# BOLA4 Protein BOLA4, chloroplastic/mitochondrial in Arabidopsis thaliana

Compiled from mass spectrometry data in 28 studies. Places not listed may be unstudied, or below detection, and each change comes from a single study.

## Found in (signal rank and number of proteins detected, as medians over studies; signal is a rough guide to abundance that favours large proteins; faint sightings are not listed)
* leaf	no. 1100 of 2800 (7 studies, 960 to 1300)
* seedling	no. 1500 of 4900 (11 studies, middle half 1100 to 1900)
* whole plant	no. 2000 of 4900 (3 studies, 2000 to 2600)
* rosette	no. 1500 of 2500 (1 study)
* cell suspension culture	no. 2300 of 4800 (1 study)
* leaf epidermis (Arabidopsis thaliana with Fusarium graminearum)	no. 2400 of 3600 (1 study)
* leaf epidermis	no. 2500 of 3700 (1 study)
* root	no. 4500 of 7300 (2 studies, 4400 to 4700)

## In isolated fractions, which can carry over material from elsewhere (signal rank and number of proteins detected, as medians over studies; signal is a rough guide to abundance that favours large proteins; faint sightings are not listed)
* cell suspension culture, soluble fraction	no. 830 of 6000 (1 study)

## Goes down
* bpg2-2 mutant vs wild type — 3-day-old Arabidopsis thaliana seedlings — 5.1x (n=3)
* nitrogen starvation vs control with nitrogen, in atg5 knockout — Arabidopsis thaliana plants — 2.2x (n=4)

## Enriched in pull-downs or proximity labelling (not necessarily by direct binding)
* MTF BirA mitochondrial pull-down vs wild-type control pull-down — streptavidin pull-downs of mitochondria from Arabidopsis thaliana root cell cultures — 3.9x (n=3)
* mRACE pull-down of MTF-labelled mitochondria vs wild-type negative control, root cultures — mRACE affinity purifications from Arabidopsis thaliana root cultures — 4.8x (n=3)